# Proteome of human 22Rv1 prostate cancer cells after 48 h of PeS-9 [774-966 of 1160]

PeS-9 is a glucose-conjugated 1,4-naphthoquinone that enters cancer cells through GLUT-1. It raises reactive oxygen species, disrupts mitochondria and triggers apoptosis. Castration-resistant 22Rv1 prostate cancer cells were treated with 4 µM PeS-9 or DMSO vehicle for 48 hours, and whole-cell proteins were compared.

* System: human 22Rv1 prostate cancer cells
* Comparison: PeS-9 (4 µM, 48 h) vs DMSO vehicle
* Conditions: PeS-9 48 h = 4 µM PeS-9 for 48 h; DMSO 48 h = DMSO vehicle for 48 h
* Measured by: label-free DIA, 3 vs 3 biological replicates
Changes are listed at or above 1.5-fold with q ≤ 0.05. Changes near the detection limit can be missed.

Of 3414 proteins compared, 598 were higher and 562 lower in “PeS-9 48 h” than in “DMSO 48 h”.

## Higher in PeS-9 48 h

| symbol | accession | description | fold | q |
| --- | --- | --- | --- | --- |
| COPS7B | Q9H9Q2 | COP9 signalosome complex subunit 7b | 1.6-fold | 0.02 |
| HSP90AB1 | P08238 | Heat shock protein HSP 90-beta | 1.6-fold | 0.0002 |
| NENF | Q9UMX5 | Neudesin | 1.6-fold | 0.02 |
| PSMD2 | Q13200 | 26S proteasome non-ATPase regulatory subunit 2 | 1.6-fold | 0.0002 |
| MARCKSL1 | P49006 | MARCKS-related protein | 1.6-fold | 0.0005 |
| VCP | P55072 | Transitional endoplasmic reticulum ATPase | 1.6-fold | 0.0002 |
| BPNT1 | O95861 | 3'(2'),5'-bisphosphate nucleotidase 1 | 1.6-fold | 0.001 |
| SYNCRIP | O60506 | Heterogeneous nuclear ribonucleoprotein Q | 1.6-fold | 0.002 |
| SLC25A6 | P12236 | ADP/ATP translocase 3 | 1.6-fold | 0.0009 |
| DHPS | P49366 | Deoxyhypusine synthase | 1.6-fold | 0.02 |
| TUBA4A/TUBA1C | P68366 | Tubulin alpha-4A chain | 1.6-fold | 0.0005 |
| ZNRD2 | O60232 | Protein ZNRD2 | 1.6-fold | 0.0003 |
| AHSA1 | O95433 | Activator of 90 kDa heat shock protein ATPase homolog 1 | 1.6-fold | 0.002 |
| ACTR3 | P61158 | Actin-related protein 3 | 1.6-fold | 0.0003 |
| RALA | P11233 | Ras-related protein Ral-A | 1.6-fold | 0.02 |
| CPNE3 | O75131 | Copine-3 | 1.6-fold | 0.02 |
| CTBP2/CTBP1 | P56545 | C-terminal-binding protein 2 | 1.6-fold | 0.002 |
| NME1/NME2 | P15531 | Nucleoside diphosphate kinase A | 1.6-fold | 0.0002 |
| SLC4A1AP | Q9BWU0 | Kanadaptin | 1.6-fold | 0.001 |
| EPRS1 | P07814 | Bifunctional glutamate/proline--tRNA ligase | 1.6-fold | 0.0003 |
| GLOD4 | Q9HC38 | Glyoxalase domain-containing protein 4 | 1.6-fold | 0.0009 |
| RPL3 | P39023 | Large ribosomal subunit protein uL3 | 1.6-fold | 0.0003 |
| RPL10 | P27635 | Large ribosomal subunit protein uL16 | 1.6-fold | 0.0002 |
| OLA1 | Q9NTK5 | Obg-like ATPase 1 | 1.6-fold | 0.0005 |
| OSTC | Q9NRP0 | Oligosaccharyltransferase complex subunit OSTC | 1.6-fold | 0.006 |
| SHC1 | P29353 | SHC-transforming protein 1 | 1.6-fold | 0.03 |
| STAT1 | P42224 | Signal transducer and activator of transcription 1-alpha/beta | 1.6-fold | 0.009 |
| MAGOH/MAGOHB | P61326 | Protein mago nashi homolog | 1.6-fold | 0.0002 |
| CYB5R3 | P00387 | NADH-cytochrome b5 reductase 3 | 1.6-fold | 0.001 |
| RPL27A | P46776 | Large ribosomal subunit protein uL15 | 1.6-fold | 0.0003 |
| CYFIP1 | Q7L576 | Cytoplasmic FMR1-interacting protein 1 | 1.6-fold | 0.0004 |
| ACTN1 | P12814 | Alpha-actinin-1 | 1.6-fold | 0.0003 |
| RPS3A | P61247 | Small ribosomal subunit protein eS1 | 1.6-fold | 0.0003 |
| RELA | Q04206 | Transcription factor p65 | 1.6-fold | 0.01 |
| ARL3 | P36405 | ADP-ribosylation factor-like protein 3 | 1.6-fold | 0.03 |
| UBE2N | P61088 | Ubiquitin-conjugating enzyme E2 N | 1.6-fold | 0.0002 |
| ACTR1B/ACTR1A | P42025 | Beta-centractin | 1.6-fold | 0.008 |
| RDH11 | Q8TC12 | Retinol dehydrogenase 11 | 1.6-fold | 0.005 |
| GRHPR | Q9UBQ7 | Glyoxylate reductase/hydroxypyruvate reductase | 1.6-fold | 0.0002 |
| EEF2 | P13639 | Elongation factor 2 | 1.6-fold | 0.0004 |
| GART | P22102 | Trifunctional purine biosynthetic protein adenosine-3 | 1.6-fold | 0.0009 |
| TUBB2A/TUBB2B | Q13885 | Tubulin beta-2A chain | 1.6-fold | 0.0002 |
| SRP19 | P09132 | Signal recognition particle 19 kDa protein | 1.6-fold | 0.004 |
| FEN1 | P39748 | Flap endonuclease 1 | 1.6-fold | 0.0001 |
| SRP72 | O76094 | Signal recognition particle subunit SRP72 | 1.6-fold | 0.05 |
| TMED7 | Q9Y3B3 | Transmembrane emp24 domain-containing protein 7 | 1.6-fold | 0.04 |
| CAP1 | Q01518 | Adenylyl cyclase-associated protein 1 | 1.6-fold | 0.0009 |
| HINT1 | P49773 | Adenosine 5'-monophosphoramidase HINT1 | 1.6-fold | 0.0005 |
| TIA1/TIAL1 | P31483 | Cytotoxic granule associated RNA binding protein TIA1 | 1.6-fold | 0.002 |
| CHMP1A | Q9HD42 | Charged multivesicular body protein 1a | 1.6-fold | 0.0008 |
| RPS25 | P62851 | Small ribosomal subunit protein eS25 | 1.6-fold | 0.0008 |
| DNAJA1 | P31689 | DnaJ homolog subfamily A member 1 | 1.6-fold | 0.0005 |
| PEBP1 | P30086 | Phosphatidylethanolamine-binding protein 1 | 1.6-fold | 0.0004 |
| PPIB | P23284 | Peptidyl-prolyl cis-trans isomerase B | 1.6-fold | 0.001 |
| UBE2V1 | Q13404 | Ubiquitin-conjugating enzyme E2 variant 1 | 1.6-fold | 0.005 |
| NHLRC2 | Q8NBF2 | NHL repeat-containing protein 2 | 1.6-fold | 0.0007 |
| RUVBL1 | Q9Y265 | RuvB-like 1 | 1.6-fold | 0.0003 |
| OGA | O60502 | Protein O-GlcNAcase | 1.6-fold | 0.002 |
| RBM25 | P49756 | RNA-binding protein 25 | 1.6-fold | 0.002 |
| DDX3X/DDX3Y | O00571 | ATP-dependent RNA helicase DDX3X | 1.6-fold | 0.0007 |
| ROMO1 | P60602 | Reactive oxygen species modulator 1 | 1.6-fold | 0.03 |
| ANXA7 | P20073 | Annexin A7 | 1.6-fold | 0.0002 |
| QARS1 | P47897 | Glutamine--tRNA ligase | 1.6-fold | 0.002 |
| SPAG9 | O60271 | C-Jun-amino-terminal kinase-interacting protein 4 | 1.6-fold | 0.001 |
| LAMP1 | P11279 | Lysosome-associated membrane glycoprotein 1 | 1.6-fold | 0.02 |
| ISY1 | Q9ULR0 | Pre-mRNA-splicing factor ISY1 homolog | 1.6-fold | 0.02 |
| GOT1 | P17174 | Aspartate aminotransferase, cytoplasmic | 1.6-fold | 0.0003 |
| SARS1 | P49591 | Serine--tRNA ligase, cytoplasmic | 1.6-fold | 0.0003 |
| HYOU1 | Q9Y4L1 | Hypoxia up-regulated protein 1 | 1.6-fold | 0.0002 |
| ITPA | Q9BY32 | Inosine triphosphate pyrophosphatase | 1.6-fold | 0.006 |
| VAPA | Q9P0L0 | Vesicle-associated membrane protein-associated protein A | 1.6-fold | 0.005 |
| RPS2 | P15880 | Small ribosomal subunit protein uS5 | 1.6-fold | 0.0002 |
| CRK | P46108 | Adapter molecule crk | 1.6-fold | 0.04 |
| SLC30A1 | Q9Y6M5 | Proton-coupled zinc antiporter SLC30A1 | 1.6-fold | 0.0006 |
| SORD | Q00796 | Sorbitol dehydrogenase | 1.6-fold | 0.005 |
| OAT | P04181 | Ornithine aminotransferase, mitochondrial | 1.6-fold | 0.0005 |
| ATP5MK | Q96IX5 | ATP synthase F(0) complex subunit k, mitochondrial | 1.6-fold | 0.004 |
| PSME1 | Q06323 | Proteasome activator complex subunit 1 | 1.6-fold | 0.002 |
| CSNK2A2 | P19784 | Casein kinase II subunit alpha' | 1.6-fold | 0.001 |
| HSPA6 | P17066 | Heat shock 70 kDa protein 6 | 1.6-fold | 0.0004 |
| NUDT5 | Q9UKK9 | ADP-sugar pyrophosphatase | 1.6-fold | 0.03 |
| ACP1 | P24666 | Low molecular weight phosphotyrosine protein phosphatase | 1.6-fold | 0.0003 |
| SKP1 | P63208 | S-phase kinase-associated protein 1 | 1.6-fold | 0.007 |
| RNPEP | Q9H4A4 | Aminopeptidase B | 1.6-fold | 0.005 |
| SRM | P19623 | Spermidine synthase | 1.6-fold | 0.002 |
| SLC25A1 | P53007 | Tricarboxylate transport protein, mitochondrial | 1.6-fold | 0.008 |
| NAP1L4 | Q99733 | Nucleosome assembly protein 1-like 4 | 1.6-fold | 0.0009 |
| SLC35B2 | Q8TB61 | Adenosine 3'-phospho 5'-phosphosulfate transporter 1 | 1.6-fold | 0.01 |
| UTP25 | Q68CQ4 | U3 small nucleolar RNA-associated protein 25 homolog | 1.6-fold | 0.02 |
| PSMC1 | P62191 | 26S proteasome regulatory subunit 4 | 1.6-fold | 0.0004 |
| FDPS | P14324 | Farnesyl pyrophosphate synthase | 1.6-fold | 0.0003 |
| PPM1A | P35813 | Protein phosphatase 1A | 1.6-fold | 0.003 |
| PA2G4 | Q9UQ80 | Proliferation-associated protein 2G4 | 1.6-fold | 0.0005 |
| CAPZA2 | P47755 | F-actin-capping protein subunit alpha-2 | 1.6-fold | 0.008 |
| CSE1L | P55060 | Exportin-2 | 1.6-fold | 0.0003 |
| CTPS1 | P17812 | CTP synthase 1 | 1.6-fold | 0.0003 |
| PURA | Q00577 | Transcriptional activator protein Pur-alpha | 1.6-fold | 0.006 |

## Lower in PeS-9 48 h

| gene | accession | protein | fold | q |
| --- | --- | --- | --- | --- |
| SNAP25 | P60880 | Synaptosomal-associated protein 25 | 1.8-fold | 0.0007 |
| ADNP | Q9H2P0 | Activity-dependent neuroprotector homeobox protein | 1.8-fold | 0.0001 |
| CNOT2 | Q9NZN8 | CCR4-NOT transcription complex subunit 2 | 1.8-fold | 0.0004 |
| VRK3 | Q8IV63 | Serine/threonine-protein kinase VRK3 | 1.8-fold | 0.001 |
| DDX41 | Q9UJV9 | Probable ATP-dependent RNA helicase DDX41 | 1.8-fold | 0.01 |
| DUT | P33316 | Deoxyuridine 5'-triphosphate nucleotidohydrolase, mitochondrial | 1.7-fold | 0.0002 |
| RCN2 | Q14257 | Reticulocalbin-2 | 1.7-fold | 0.001 |
| NFIB | O00712 | Nuclear factor 1 B-type | 1.7-fold | 0.0009 |
| METTL13 | Q8N6R0 | eEF1A lysine and N-terminal methyltransferase | 1.7-fold | 0.003 |
| BORCS5 | Q969J3 | BLOC-1-related complex subunit 5 | 1.7-fold | 0.002 |
| NUP133 | Q8WUM0 | Nuclear pore complex protein Nup133 | 1.7-fold | 0.0004 |
| POP7 | O75817 | Ribonuclease P protein subunit p20 | 1.7-fold | 0.0003 |
| GINS3 | Q9BRX5 | DNA replication complex GINS protein PSF3 | 1.7-fold | 0.001 |
| ASAH1 | Q13510 | Acid ceramidase | 1.7-fold | 0.006 |
| AGAP3 | Q96P47 | Arf-GAP with GTPase, ANK repeat and PH domain-containing protein 3 | 1.7-fold | 0.02 |
| INTS3 | Q68E01 | Integrator complex subunit 3 | 1.7-fold | 0.0005 |
| ANLN | Q9NQW6 | Anillin | 1.7-fold | 0.0009 |
| CLCC1 | Q96S66 | Chloride channel CLIC-like protein 1 | 1.7-fold | 0.004 |
| PHIP | Q8WWQ0 | PH-interacting protein | 1.7-fold | 0.0003 |
| FDX2 | Q6P4F2 | Ferredoxin-2, mitochondrial | 1.7-fold | 0.0006 |
| BRAT1 | Q6PJG6 | Integrator complex assembly factor BRAT1 | 1.7-fold | 0.006 |
| IGFBP3 | P17936 | Insulin-like growth factor-binding protein 3 | 1.7-fold | 0.0001 |
| ARFGAP3 | Q9NP61 | ADP-ribosylation factor GTPase-activating protein 3 | 1.7-fold | 0.002 |
| MAD1L1 | Q9Y6D9 | Mitotic spindle assembly checkpoint protein MAD1 | 1.7-fold | 0.0006 |
| PHF14 | O94880 | PHD finger protein 14 | 1.7-fold | 0.01 |
| MRM1 | Q6IN84 | rRNA methyltransferase 1, mitochondrial | 1.7-fold | 0.006 |
| MRPL18 | Q9H0U6 | Large ribosomal subunit protein uL18m | 1.7-fold | 0.0007 |
| CST3 | P01034 | Cystatin-C | 1.7-fold | 0.0005 |
| DPF2 | Q92785 | Zinc finger protein ubi-d4 | 1.7-fold | 0.002 |
| NDUFS1 | P28331 | NADH-ubiquinone oxidoreductase 75 kDa subunit, mitochondrial | 1.7-fold | 9e-05 |
| RPF1 | Q9H9Y2 | Ribosome production factor 1 | 1.7-fold | 0.008 |
| POLR2B | P30876 | DNA-directed RNA polymerase II subunit RPB2 | 1.7-fold | 0.0008 |
| INTS1 | Q8N201 | Integrator complex subunit 1 | 1.7-fold | 0.003 |
| KIF1B | O60333 | Kinesin-like protein KIF1B | 1.7-fold | 0.02 |
| DMAC2 | Q9NW81 | Distal membrane-arm assembly complex protein 2 | 1.7-fold | 0.009 |
| NDUFS6 | O75380 | NADH dehydrogenase [ubiquinone] iron-sulfur protein 6, mitochondrial | 1.7-fold | 0.0008 |
| GATAD2A | Q86YP4 | Transcriptional repressor p66-alpha | 1.7-fold | 0.0003 |
| GRHL2 | Q6ISB3 | Grainyhead-like protein 2 homolog | 1.7-fold | 0.0006 |
| PPCS | Q9HAB8 | Phosphopantothenate--cysteine ligase | 1.7-fold | 0.01 |
| NHERF2 | Q15599 | Na(+)/H(+) exchange regulatory cofactor NHE-RF2 | 1.7-fold | 0.0002 |
| CHD1L | Q86WJ1 | Chromodomain-helicase-DNA-binding protein 1-like | 1.7-fold | 0.002 |
| SLC30A9 | Q6PML9 | Proton-coupled zinc antiporter SLC30A9, mitochondrial | 1.7-fold | 0.002 |
| RPP25L | Q8N5L8 | Ribonuclease P protein subunit p25-like protein | 1.7-fold | 0.0009 |
| VGF | O15240 | Neurosecretory protein VGF | 1.7-fold | 7e-05 |
| MRPL46 | Q9H2W6 | Large ribosomal subunit protein mL46 | 1.7-fold | 0.01 |
| ROCK1 | Q13464 | Rho-associated protein kinase 1 | 1.7-fold | 0.02 |
| UBN2 | Q6ZU65 | Ubinuclein-2 | 1.7-fold | 0.002 |
| TMUB1 | Q9BVT8 | Transmembrane and ubiquitin-like domain-containing protein 1 | 1.7-fold | 0.0005 |
| LARP4 | Q71RC2 | La-related protein 4 | 1.7-fold | 0.0008 |
| MRPS14 | O60783 | Small ribosomal subunit protein uS14m | 1.7-fold | 0.0005 |
| RMDN1 | Q96DB5 | Regulator of microtubule dynamics protein 1 | 1.7-fold | 0.02 |
| MRPL24 | Q96A35 | Large ribosomal subunit protein uL24m | 1.7-fold | 0.002 |
| SMARCA2 | P51531 | SWI/SNF-related matrix-associated actin-dependent regulator of chromatin subfamily A member 2 | 1.7-fold | 0.004 |
| MLEC | Q14165 | Malectin | 1.7-fold | 0.001 |
| RMI2 | Q96E14 | RecQ-mediated genome instability protein 2 | 1.7-fold | 0.005 |
| LSM14B | Q9BX40 | Protein LSM14 homolog B | 1.7-fold | 0.001 |
| SAFB | Q15424 | Scaffold attachment factor B1 | 1.7-fold | 0.0002 |
| STX10 | O60499 | Syntaxin-10 | 1.7-fold | 0.01 |
| SNW1 | Q13573 | SNW domain-containing protein 1 | 1.7-fold | 0.0002 |
| POLR2A | P24928 | DNA-directed RNA polymerase II subunit RPB1 | 1.7-fold | 0.0003 |
| TFAP2A | P05549 | Transcription factor AP-2-alpha | 1.7-fold | 0.003 |
| MDC1 | Q14676 | Mediator of DNA damage checkpoint protein 1 | 1.7-fold | 0.0002 |
| BCAP29 | Q9UHQ4 | B-cell receptor-associated protein 29 | 1.7-fold | 0.04 |
| ARAP1 | Q96P48 | Arf-GAP with Rho-GAP domain, ANK repeat and PH domain-containing protein 1 | 1.7-fold | 0.007 |
| TIMM50 | Q3ZCQ8 | Mitochondrial import inner membrane translocase subunit TIM50 | 1.7-fold | 0.0007 |
| ZDHHC5 | Q9C0B5 | Palmitoyltransferase ZDHHC5 | 1.7-fold | 0.009 |
| CRELD1 | Q96HD1 | Protein disulfide isomerase CRELD1 | 1.7-fold | 0.0005 |
| SRRM2 | Q9UQ35 | Serine/arginine repetitive matrix protein 2 | 1.7-fold | 0.0003 |
| POLR2F | P61218 | DNA-directed RNA polymerases I, II, and III subunit RPABC2 | 1.7-fold | 0.0003 |
| RBM6 | P78332 | RNA-binding protein 6 | 1.7-fold | 0.01 |
| MRPL41 | Q8IXM3 | Large ribosomal subunit protein mL41 | 1.7-fold | 0.0003 |
| TBX3 | O15119 | T-box transcription factor TBX3 | 1.7-fold | 0.01 |
| MBD1 | Q9UIS9 | Methyl-CpG-binding domain protein 1 | 1.7-fold | 0.004 |
| PCK2 | Q16822 | Phosphoenolpyruvate carboxykinase [GTP], mitochondrial | 1.7-fold | 0.0002 |
| NCAPG | Q9BPX3 | Condensin complex subunit 3 | 1.7-fold | 0.005 |
| WDHD1 | O75717 | WD repeat and HMG-box DNA-binding protein 1 | 1.7-fold | 0.003 |
| REXO4 | Q9GZR2 | RNA exonuclease 4 | 1.7-fold | 0.0007 |
| HSPBP1 | Q9NZL4 | Hsp70-binding protein 1 | 1.7-fold | 0.005 |
| NOL7 | Q9UMY1 | U3 small nucleolar RNA-associated protein NOL7 | 1.7-fold | 0.004 |
| ERH | P84090 | Enhancer of rudimentary homolog | 1.7-fold | 0.02 |
| TIMM8A | O60220 | Mitochondrial import inner membrane translocase subunit Tim8 A | 1.7-fold | 0.0007 |
| TIMM13 | Q9Y5L4 | Mitochondrial import inner membrane translocase subunit Tim13 | 1.7-fold | 0.002 |
| STT3B | Q8TCJ2 | Dolichyl-diphosphooligosaccharide--protein glycosyltransferase subunit STT3B | 1.7-fold | 0.0007 |
| MRPL4 | Q9BYD3 | Large ribosomal subunit protein uL4m | 1.7-fold | 0.002 |
| CCND1 | P24385 | G1/S-specific cyclin-D1 | 1.7-fold | 0.03 |
| TRIM24 | O15164 | Transcription intermediary factor 1-alpha | 1.7-fold | 0.007 |
| BAIAP2 | Q9UQB8 | BAR/IMD domain-containing adapter protein 2 | 1.7-fold | 0.01 |
| TRMT10C | Q7L0Y3 | tRNA methyltransferase 10 homolog C | 1.7-fold | 0.03 |
| PHACTR4 | Q8IZ21 | Phosphatase and actin regulator 4 | 1.7-fold | 0.01 |
| POLR2C | P19387 | DNA-directed RNA polymerase II subunit RPB3 | 1.7-fold | 0.001 |
| TSSC4 | Q9Y5U2 | U5 small nuclear ribonucleoprotein TSSC4 | 1.7-fold | 0.008 |
| GLYR1 | Q49A26 | Cytokine-like nuclear factor N-PAC | 1.7-fold | 0.0009 |
| KANK2 | Q63ZY3 | KN motif and ankyrin repeat domain-containing protein 2 | 1.6-fold | 0.03 |
| PPP1R13L | Q8WUF5 | RelA-associated inhibitor | 1.6-fold | 0.002 |
| SAFB2 | Q14151 | Scaffold attachment factor B2 | 1.6-fold | 0.0006 |
| VTI1B | Q9UEU0 | Vesicle transport through interaction with t-SNAREs homolog 1B | 1.6-fold | 0.0003 |